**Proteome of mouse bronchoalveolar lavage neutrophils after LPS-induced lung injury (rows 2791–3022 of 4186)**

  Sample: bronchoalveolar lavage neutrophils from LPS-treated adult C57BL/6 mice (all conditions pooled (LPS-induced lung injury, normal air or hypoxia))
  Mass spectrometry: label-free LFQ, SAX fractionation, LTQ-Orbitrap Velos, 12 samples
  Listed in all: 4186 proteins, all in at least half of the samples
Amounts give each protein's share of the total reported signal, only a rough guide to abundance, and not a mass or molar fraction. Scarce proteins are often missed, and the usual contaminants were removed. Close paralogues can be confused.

Rank	Symbol	Description	Abundance (ppm)	Seen in
2791	Atad3a	ATPase family AAA domain-containing protein 3A	9.1	12/12
2792	Tma16	Translation machinery-associated protein 16	9.1	12/12
2793	Slc44a2	Choline transporter-like protein 2	9	12/12
2794	Ube2b	Ubiquitin-conjugating enzyme E2 B	9	9/12
2795	Rassf5	Ras association domain-containing protein 5	9	12/12
2796	Clec4a	C-type lectin domain family 4 member A	9	12/12
2797	Lrch1	Leucine-rich repeat and calponin homology domain-containing protein 1	9	12/12
2798	Mroh1	Maestro heat-like repeat-containing protein family member 1	8.9	12/12
2799	Nhlrc3	NHL repeat-containing protein 3	8.9	12/12
2800	Ubap2l	Ubiquitin-associated protein 2-like	8.9	12/12
2801	Stam	Signal transducing adapter molecule 1	8.9	12/12
2802	Dguok	Deoxyguanosine kinase, mitochondrial	8.9	12/12
2803	Commd7	COMM domain-containing protein 7	8.9	12/12
2804	Med12	Mediator of RNA polymerase II transcription subunit 12	8.9	12/12
2805	Oasl2	2'-5'-oligoadenylate synthase-like protein 2	8.8	12/12
2806	Csnk1a1	Casein kinase I isoform alpha	8.8	12/12
2807	Mfap1	Microfibrillar-associated protein 1	8.8	12/12
2808	Relb	Transcription factor RelB	8.8	12/12
2809	Suds3	Sin3 histone deacetylase corepressor complex component SDS3	8.8	12/12
2810	Abhd17b	Alpha/beta hydrolase domain-containing protein 17B	8.8	12/12
2811	Gtf2b	Transcription initiation factor IIB	8.8	12/12
2812	Dcaf7	DDB1- and CUL4-associated factor 7	8.7	12/12
2813	Hdc	Histidine decarboxylase	8.7	12/12
2814	Glo1	Lactoylglutathione lyase	8.7	12/12
2815	Ccdc25	Coiled-coil domain-containing protein 25	8.7	12/12
2816	Pccb	Propionyl-CoA carboxylase beta chain, mitochondrial	8.7	12/12
2817	Leng8	Leukocyte receptor cluster member 8 homolog	8.7	12/12
2818	Hsdl2	Hydroxysteroid dehydrogenase-like protein 2	8.7	12/12
2819	Apoo	MICOS complex subunit Mic26	8.7	12/12
2820	Ifih1	Interferon-induced helicase C domain-containing protein 1	8.7	12/12
2821	Thumpd3	tRNA (guanine(6)-N(2))-methyltransferase THUMP3	8.7	12/12
2822	Atp5mg	ATP synthase F(0) complex subunit g, mitochondrial	8.7	12/12
2823	Pgrmc1	Membrane-associated progesterone receptor component 1	8.7	11/12
2824	Pon3	Serum paraoxonase/lactonase 3	8.7	11/12
2825	Pank2	Pantothenate kinase 2, mitochondrial	8.7	12/12
2826	Trip10	Cdc42-interacting protein 4	8.7	7/12
2827	Fadd	FAS-associated death domain protein	8.7	12/12
2828	Tubgcp2	Gamma-tubulin complex component 2	8.7	12/12
2829	Spag7	Sperm-associated antigen 7	8.7	12/12
2830	Kntc1	Kinetochore-associated protein 1	8.7	12/12
2831	Tubgcp3	Gamma-tubulin complex component 3	8.7	12/12
2832	Casp4	Caspase-4	8.7	12/12
2833	Papss1	Bifunctional 3'-phosphoadenosine 5'-phosphosulfate synthase 1	8.6	12/12
2834	Chmp3	Charged multivesicular body protein 3	8.6	11/12
2835	Parp10	Protein mono-ADP-ribosyltransferase PARP10	8.6	12/12
2836	Wdr77	Methylosome protein WDR77	8.6	12/12
2837	Gbp9	Guanylate-binding protein 9	8.6	12/12
2838	Sel1l	Protein sel-1 homolog 1	8.6	12/12
2839	Epb41l2	Band 4.1-like protein 2	8.6	12/12
2840	Pnpla2	Patatin-like phospholipase domain-containing protein 2	8.6	12/12
2841	Vma21	Vacuolar ATPase assembly integral membrane protein Vma21	8.6	11/12
2842	Cggbp1	CGG triplet repeat-binding protein 1	8.6	12/12
2843	Cryl1	Lambda-crystallin homolog	8.6	12/12
2844	Nfam1	NFAT activation molecule 1	8.6	12/12
2845	Adprm	Manganese-dependent ADP-ribose/CDP-alcohol diphosphatase	8.6	12/12
2846	Pip5k1c	Phosphatidylinositol 4-phosphate 5-kinase type-1 gamma	8.5	12/12
2847	Rtf1	RNA polymerase-associated protein RTF1 homolog	8.5	12/12
2848	Idua	Alpha-L-iduronidase	8.5	12/12
2849	Cep250	Centrosome-associated protein CEP250	8.5	12/12
2850	Ciao1	Probable cytosolic iron-sulfur protein assembly protein CIAO1	8.5	12/12
2851	Chmp1a	Charged multivesicular body protein 1a	8.5	12/12
2852	Pggt1b	Geranylgeranyl transferase type-1 subunit beta	8.5	12/12
2853	Limk2	LIM domain kinase 2	8.5	12/12
2854	Cmip	C-Maf-inducing protein	8.5	12/12
2855	Myd88	Myeloid differentiation primary response protein MyD88	8.5	12/12
2856	Vps4a	Vacuolar protein sorting-associated protein 4A	8.5	9/12
2857	Pgghg	Protein-glucosylgalactosylhydroxylysine glucosidase	8.5	12/12
2858	Ndufb9	NADH dehydrogenase [ubiquinone] 1 beta subcomplex subunit 9	8.4	12/12
2859	Bptf	Bromodomain PHD finger transcription factor	8.4	12/12
2860	Pole3	DNA polymerase epsilon subunit 3	8.4	12/12
2861	Exosc8	Exosome complex component RRP43	8.4	12/12
2862	Tmem87a	Transmembrane protein 87A	8.4	12/12
2863	Cstb	Cystatin-B	8.4	12/12
2864	Pdxdc1	Pyridoxal-dependent decarboxylase domain-containing protein 1	8.4	12/12
2865	Dpp8	Dipeptidyl peptidase 8	8.3	12/12
2866	Zc3h11a	Zinc finger CCCH domain-containing protein 11A	8.3	12/12
2867	Sptb	Spectrin beta chain, erythrocytic	8.3	11/12
2868	Stag1	Cohesin subunit SA-1	8.3	12/12
2869	Thoc7	THO complex subunit 7 homolog	8.3	12/12
2870	Nudcd2	NudC domain-containing protein 2	8.3	12/12
2871	Ints1	Integrator complex subunit 1	8.3	12/12
2872	Ctr9	RNA polymerase-associated protein CTR9 homolog	8.3	12/12
2873	Htatsf1	17S U2 SnRNP complex component HTATSF1	8.3	12/12
2874	Gcnt1	Beta-1,3-galactosyl-O-glycosyl-glycoprotein beta-1,6-N-acetylglucosaminyltransferase	8.3	12/12
2875	Selenoh	Selenoprotein H	8.2	12/12
2876	Ppil3	Peptidyl-prolyl cis-trans isomerase-like 3	8.2	12/12
2877	Itih5	Inter-alpha-trypsin inhibitor heavy chain H5	8.2	12/12
2878	Exosc9	Exosome complex component RRP45	8.2	12/12
2879	Nup43	Nucleoporin Nup43	8.2	11/12
2880	Clec7a	C-type lectin domain family 7 member A	8.2	12/12
2881	Cwc15	Spliceosome-associated protein CWC15 homolog	8.2	12/12
2882	Lsm7	U6 snRNA-associated Sm-like protein LSm7	8.2	11/12
2883	Gnpat	Dihydroxyacetone phosphate acyltransferase	8.1	12/12
2884	Pcyt2	Ethanolamine-phosphate cytidylyltransferase	8.1	12/12
2885	Smndc1	Survival of motor neuron-related-splicing factor 30	8.1	12/12
2886	Fibp	Acidic fibroblast growth factor intracellular-binding protein	8.1	12/12
2887	Vamp2	Vesicle-associated membrane protein 2	8.1	12/12
2888	9930111J21Rik2	RIKEN cDNA 9930111J21 gene 2	8.1	12/12
2889	Reps1	RalBP1-associated Eps domain-containing protein 1	8.1	12/12
2890	Dctn6	Dynactin subunit 6	8.1	11/12
2891	Pilrb	Paired immunoglobulin-like type 2 receptor beta	8.1	11/12
2892	Lrba	Lipopolysaccharide-responsive and beige-like anchor protein	8.1	12/12
2893	Mefv	Pyrin	8.1	12/12
2894	Cops7a	COP9 signalosome complex subunit 7a	8	11/12
2895	Hbs1l	HBS1-like protein	8	12/12
2896	Ncbp3	Nuclear cap-binding protein subunit 3	8	11/12
2897	Nsd3	Histone-lysine N-methyltransferase NSD3	8	12/12
2898	Tpd52	Tumor protein D52	8	12/12
2899	Ppip5k2	Inositol hexakisphosphate and diphosphoinositol-pentakisphosphate kinase 2	8	12/12
2900	Wbp2	WW domain-binding protein 2	8	11/12
2901	QNG1	Queuosine 5'-phosphate N-glycosylase/hydrolase	8	12/12
2902	Fkbp1a	Peptidyl-prolyl cis-trans isomerase FKBP1A	8	12/12
2903	Stx8	Syntaxin-8	8	12/12
2904	Tlr13	Toll-like receptor 13	8	12/12
2905	Nudcd1	NudC domain-containing protein 1	8	12/12
2906	Braf	Serine/threonine-protein kinase B-raf	8	12/12
2907	Wdfy3	WD repeat and FYVE domain-containing protein 3	8	12/12
2908	Snrpe	Small nuclear ribonucleoprotein E	7.9	11/12
2909	Itih4	Inter alpha-trypsin inhibitor, heavy chain 4	7.9	12/12
2910	Gls	Glutaminase kidney isoform, mitochondrial	7.9	12/12
2911	Mrto4	mRNA turnover protein 4 homolog	7.9	12/12
2912	Clpp	ATP-dependent Clp protease proteolytic subunit, mitochondrial	7.9	12/12
2913	Dhdh	Trans-1,2-dihydrobenzene-1,2-diol dehydrogenase	7.9	12/12
2914	Itpr1	Inositol 1,4,5-trisphosphate-gated calcium channel ITPR1	7.9	12/12
2915	Ndufa13	NADH dehydrogenase [ubiquinone] 1 alpha subcomplex subunit 13	7.9	12/12
2916	Tor1aip2	Torsin-1A-interacting protein 2	7.8	12/12
2917	Ahnak	AHNAK nucleoprotein	7.8	12/12
2918	Pum2	Pumilio homolog 2	7.8	12/12
2919	Pnpo	Pyridoxine-5'-phosphate oxidase	7.8	12/12
2920	Cep170	Centrosomal protein of 170 kDa	7.8	12/12
2921	Tmt1a	AAM-B protein	7.8	12/12
2922	Armh3	Armadillo-like helical domain-containing protein 3	7.8	12/12
2923	Apool	MICOS complex subunit Mic27	7.8	12/12
2924	Adam8	Disintegrin and metalloproteinase domain-containing protein 8	7.8	12/12
2925	Srp9	Signal recognition particle 9 kDa protein	7.7	12/12
2926	Cog7	Conserved oligomeric Golgi complex subunit 7	7.7	12/12
2927	Lactb2	Endoribonuclease LACTB2	7.7	12/12
2928	Gimap4	GTPase IMAP family member 4	7.7	12/12
2929	Ggt1	Glutathione hydrolase 1 proenzyme	7.7	12/12
2930	Ly75	Lymphocyte antigen 75	7.7	12/12
2931	Vps26c	Vacuolar protein sorting-associated protein 26C	7.7	12/12
2932	Hs1bp3	HCLS1-binding protein 3	7.7	12/12
2933	Ikbkg	NF-kappa-B essential modulator	7.7	12/12
2934	Pik3c3	Phosphatidylinositol 3-kinase catalytic subunit type 3	7.7	12/12
2935	Pmpca	Mitochondrial-processing peptidase subunit alpha	7.7	12/12
2936	Itgax	Integrin alpha-X	7.7	12/12
2937	Git1	ARF GTPase-activating protein GIT1	7.7	12/12
2938	Fbxo7	F-box only protein 7	7.7	12/12
2939	Cfp	Properdin	7.7	12/12
2940	Saxo5	1700019B03Rik protein	7.7	11/12
2941	Srbd1	S1 RNA-binding domain-containing protein 1	7.6	12/12
2942	FRRS1	Ferric-chelate reductase 1	7.6	12/12
2943	Rapgef6	Rap guanine nucleotide exchange factor (GEF) 6	7.6	12/12
2944	Ccdc6	Coiled-coil domain-containing protein 6	7.6	11/12
2945	Ppm1m	Protein phosphatase 1M	7.6	12/12
2946	Acss2	Acetyl-coenzyme A synthetase, cytoplasmic	7.6	12/12
2947	Paip1	Polyadenylate-binding protein-interacting protein 1	7.6	12/12
2948	Bach1	Transcription regulator protein BACH1	7.6	12/12
2949	Vps53	Vacuolar protein sorting-associated protein 53 homolog	7.6	12/12
2950	Pck2	Phosphoenolpyruvate carboxykinase [GTP], mitochondrial	7.6	12/12
2951	Tmed4	Transmembrane emp24 domain-containing protein 4	7.6	12/12
2952	Nudt16l1	Tudor-interacting repair regulator protein	7.5	12/12
2953	Sgsh	Heparan N-sulfatase	7.5	12/12
2954	Ppt1	Palmitoyl-protein thioesterase 1	7.5	12/12
2955	Pdk3	[Pyruvate dehydrogenase (acetyl-transferring)] kinase isozyme 3, mitochondrial	7.5	12/12
2956	Trem1	Triggering receptor expressed on myeloid cells 1	7.5	12/12
2957	Dcp1a	mRNA-decapping enzyme 1A	7.5	12/12
2958	Nrf1	Nuclear respiratory factor 1	7.5	12/12
2959	Dnajc3	DnaJ homolog subfamily C member 3	7.5	11/12
2960	Gosr2	Golgi SNAP receptor complex member 2	7.5	11/12
2961	Stard5	StAR-related lipid transfer protein 5	7.5	12/12
2962	Emc8	ER membrane protein complex subunit 8	7.5	12/12
2963	Acy1	Aminoacylase-1	7.5	12/12
2964	Ccdc124	Coiled-coil domain-containing protein 124	7.5	12/12
2965	Irf9	Interferon regulatory factor 9	7.4	12/12
2966	Saal1	Protein SAAL1	7.4	11/12
2967	Psen1	Presenilin-1	7.4	12/12
2968	Ubr5	E3 ubiquitin-protein ligase UBR5	7.4	12/12
2969	Rbm47	RNA-binding protein 47	7.4	12/12
2970	Rhbdf2	Inactive rhomboid protein 2	7.4	12/12
2971	Lgals3bp	Galectin-3-binding protein	7.4	12/12
2972	Rab28	Ras-related protein Rab-28	7.4	12/12
2973	Idi1	Isopentenyl-diphosphate Delta-isomerase 1	7.4	12/12
2974	Vps41	Vacuolar protein sorting-associated protein 41 homolog	7.4	12/12
2975	Mtmr1	Phosphatidylinositol-3-phosphate phosphatase MTMR1	7.4	12/12
2976	Cog5	Conserved oligomeric Golgi complex subunit 5	7.4	12/12
2977	Nr2c2	Nuclear receptor subfamily 2 group C member 2	7.4	11/12
2978	Slc11a1	Natural resistance-associated macrophage protein 1	7.3	12/12
2979	Eef1e1	Eukaryotic translation elongation factor 1 epsilon-1	7.3	12/12
2980	Nptn	Neuroplastin	7.3	12/12
2981	Med16	Mediator of RNA polymerase II transcription subunit 16	7.3	12/12
2982	Oxsm	3-oxoacyl-[acyl-carrier-protein] synthase, mitochondrial	7.3	11/12
2983	Mogat2	2-acylglycerol O-acyltransferase 2	7.3	12/12
2984	Bicd2	Protein bicaudal D homolog 2	7.3	12/12
2985	Pold2	DNA polymerase delta subunit 2	7.3	11/12
2986	Ubp1	Upstream-binding protein 1	7.3	12/12
2987	Taf4	TATA-box binding protein associated factor 4	7.3	12/12
2988	Mapk7	Mitogen-activated protein kinase 7	7.3	12/12
2989	Kdm3b	Lysine-specific demethylase 3B	7.3	12/12
2990	Kdsr	3-ketodihydrosphingosine reductase	7.2	12/12
2991	Exosc4	Exosome complex component RRP41	7.2	12/12
2992	Commd2	COMM domain-containing protein 2	7.2	11/12
2993	Tbc1d24	TBC1 domain family member 24	7.2	12/12
2994	Cd36	Platelet glycoprotein 4	7.2	12/12
2995	Spg11	Spatacsin	7.2	10/12
2996	Ube2j1	Ubiquitin-conjugating enzyme E2 J1	7.2	11/12
2997	Sdf2l1	Stromal cell-derived factor 2-like protein 1	7.2	12/12
2998	Dnase2	Deoxyribonuclease-2-alpha	7.2	12/12
2999	Rhot2	Mitochondrial Rho GTPase 2	7.2	12/12
3000	E9PVA3		7.2	12/12
3001	Frmd8	FERM domain-containing protein 8	7.2	12/12
3002	Klra2	Killer cell lectin-like receptor 2	7.2	11/12
3003	Lsm4	U6 snRNA-associated Sm-like protein LSm4	7.2	12/12
3004	Fxyd5	FXYD domain-containing ion transport regulator 5	7.2	11/12
3005	Atp11a	Phospholipid-transporting ATPase IH	7.1	12/12
3006	Ndufa6	NADH dehydrogenase [ubiquinone] 1 alpha subcomplex subunit 6	7.1	11/12
3007	Inpp5k	Inositol polyphosphate 5-phosphatase K	7.1	12/12
3008	Alad	Delta-aminolevulinic acid dehydratase	7.1	10/12
3009	Ercc2	General transcription and DNA repair factor IIH helicase subunit XPD	7.1	11/12
3010	Smpd2	Sphingomyelin phosphodiesterase 2	7.1	12/12
3011	Epn1	Epsin-1	7.1	10/12
3012	Rhof	Rho-related GTP-binding protein RhoF	7.1	12/12
3013	Trappc5	Trafficking protein particle complex subunit 5	7.1	12/12
3014	Parg	Poly(ADP-ribose) glycohydrolase	7.1	12/12
3015	Tor1b	Torsin-1B	7.1	12/12
3016	Ccdc12	Coiled-coil domain-containing protein 12	7.1	7/12
3017	Mfn2	Mitofusin-2	7.1	12/12
3018	Runx1	Runt-related transcription factor 1	7.1	12/12
3019	Hacd3	Very-long-chain (3R)-3-hydroxyacyl-CoA dehydratase 3	7	12/12
3020	Luc7l	Putative RNA-binding protein Luc7-like 1	7	12/12
3021	Mcam	Cell surface glycoprotein MUC18	7	12/12
3022	Timm23	Mitochondrial import inner membrane translocase subunit Tim23	7	12/12